TGGT1_292220, PCI domain-containing protein, Toxoplasma gondii [A0A125YZM3]

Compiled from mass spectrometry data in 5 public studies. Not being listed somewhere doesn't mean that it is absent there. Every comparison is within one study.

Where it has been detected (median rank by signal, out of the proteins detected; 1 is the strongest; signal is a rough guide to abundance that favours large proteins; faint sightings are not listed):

  tachyzoites; no. 460 of 4400 (3 studies, 390 to 550)
  cultured cells; no. 500 of 2600 (1 study)

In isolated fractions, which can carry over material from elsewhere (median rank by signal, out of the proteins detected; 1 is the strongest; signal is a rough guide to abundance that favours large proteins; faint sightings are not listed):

  tachyzoites, cytoskeleton; no. 280 of 980 (1 study)